SH3BP4, Uncharacterized protein, Gallus gallus

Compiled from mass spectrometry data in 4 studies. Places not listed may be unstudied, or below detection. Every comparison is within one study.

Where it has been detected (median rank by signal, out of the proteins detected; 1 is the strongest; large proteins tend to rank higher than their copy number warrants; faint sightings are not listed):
embryonic fibroblasts [rank 1500 of 2300 (1 study)]
chondrogenic micromass culture [rank 3000 of 5900 (1 study)]
midbrain [rank 3000 of 5800 (1 study)]

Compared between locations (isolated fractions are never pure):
migrasomes (collagen) vs cell body [Gallus gallus embryo cells]: 2× higher (n=3)
migrasomes (trypsin) vs cell body [Gallus gallus embryo cells]: 1.9× higher (n=2)